## TldD/PmbA family protein (MXAN_2690) in Myxococcus xanthus

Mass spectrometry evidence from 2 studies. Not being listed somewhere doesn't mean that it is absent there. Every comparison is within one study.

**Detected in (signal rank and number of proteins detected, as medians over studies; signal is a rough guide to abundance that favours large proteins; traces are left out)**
- cultured cells | no. 2400 of 4500 (2 studies, 2200 to 2500)

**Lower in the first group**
- exponentially growing suspension cultures of Myxococcus xanthus DK1622 in CTT medium | ddiA deletion vs wild type | 1.9x (n=4)
- exponentially growing suspension cultures of Myxococcus xanthus DK1622 in CTT medium | ddiA deletion vs wild type, both treated with mitomycin C for 5 h | 3.1x (n=4)